Macaca mulatta FABP5 (Fatty acid binding protein 5)

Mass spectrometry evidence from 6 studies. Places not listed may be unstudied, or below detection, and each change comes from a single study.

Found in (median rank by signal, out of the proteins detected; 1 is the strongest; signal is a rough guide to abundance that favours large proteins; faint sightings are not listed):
lung	rank 53 of 6200 (1 study)
skin of back	rank 71 of 5300 (1 study)
stomach	rank 85 of 6600 (1 study)
facial skin	rank 74 of 3400 (1 study)
cecum	rank 130 of 6500 (1 study)
thyroid gland	rank 110 of 5000 (1 study)
ileocecum	rank 140 of 5300 (1 study)
thymus	rank 160 of 6800 (1 study)
spleen	rank 160 of 6400 (1 study)
pancreas	rank 220 of 5300 (1 study)
duodenum	rank 250 of 5900 (1 study)
heart	rank 360 of 3300 (1 study)
pituitary gland	rank 570 of 7200 (1 study)
seminal plasma	rank 290 of 1600 (1 study)
hypothalamus	rank 560 of 6100 (1 study)
uterus	rank 530 of 4800 (1 study)
fallopian tube	rank 630 of 6400 (1 study)
hippocampus	rank 630 of 5800 (1 study)
adrenal gland	rank 790 of 7100 (1 study)
ovary	rank 650 of 4400 (1 study)
supramarginal gyrus	rank 830 of 6200 (1 study)
skeletal muscle	rank 510 of 2000 (1 study)
superior temporal gyrus	rank 900 of 6000 (1 study)
aortic arch	rank 920 of 4800 (1 study)
carotid artery	rank 950 of 4500 (1 study)
frontal pole	rank 1200 of 6000 (1 study)
kidney	rank 1200 of 5900 (1 study)
femoral artery	rank 1000 of 3500 (1 study)
cerebrospinal fluid	rank 500 of 750 (1 study)
femoral vein	rank 1300 of 3300 (1 study)
liver	rank 1800 of 4900 (1 study)

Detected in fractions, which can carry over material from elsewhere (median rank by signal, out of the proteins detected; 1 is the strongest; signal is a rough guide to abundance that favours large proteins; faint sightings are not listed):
lens nucleus, water-soluble fraction	rank 22 of 180 (1 study)
lens nucleus, water-insoluble fraction	rank 55 of 270 (1 study)
amniotic fluid, depleted of abundant proteins	rank 240 of 1300 (1 study)
prefrontal cortex, heat-stable fraction	rank 280 of 1200 (1 study)

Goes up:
gestation day 110 vs day 85, in albumin-depleted amniotic fluid from pregnant rhesus macaques: 1.9× (n=7)
gestation day 135 vs day 85, in albumin-depleted amniotic fluid from pregnant rhesus macaques: 1.9× (n=7)

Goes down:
water-insoluble vs water-soluble fraction, young, in lens nucleus of female rhesus macaques: 3.7× (n=4)
water-insoluble vs water-soluble fraction, old, in lens nucleus of female rhesus macaques: 2.1× (n=4)